## hcpA (Major exported protein) in Pseudomonas aeruginosa

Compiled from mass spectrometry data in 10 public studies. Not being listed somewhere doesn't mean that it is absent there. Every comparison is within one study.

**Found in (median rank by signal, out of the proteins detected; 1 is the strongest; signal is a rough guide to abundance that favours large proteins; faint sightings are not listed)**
  pellicle biofilm — #170 of 1800 (1 study)
  cultured cells — #1200 of 3200 (8 studies, middle half 930 to 2000)

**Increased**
  carbenicillin (4 h) vs untreated 4 h control, in Pseudomonas aeruginosa clinical isolate LESB58 grown in cation-adjusted Mueller-Hinton broth: 13× (n=4)

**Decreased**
  oxaborole-resistant mutant 5 vs wild type, in Pseudomonas aeruginosa cultured in LB medium to early stationary phase: quantified only in Wild type (n=4)
  oxaborole-resistant mutant 7 vs wild type, in Pseudomonas aeruginosa cultured in LB medium to early stationary phase: quantified only in Wild type (n=4)
  oxaborole-resistant mutant 11 vs wild type, in Pseudomonas aeruginosa cultured in LB medium to early stationary phase: quantified only in Wild type (n=4)
  nutrient-replete growth vs 48 h nitrogen starvation, in Pseudomonas aeruginosa UCBPP-PA14 cells in MOPS minimal medium: 8.9× (n=4)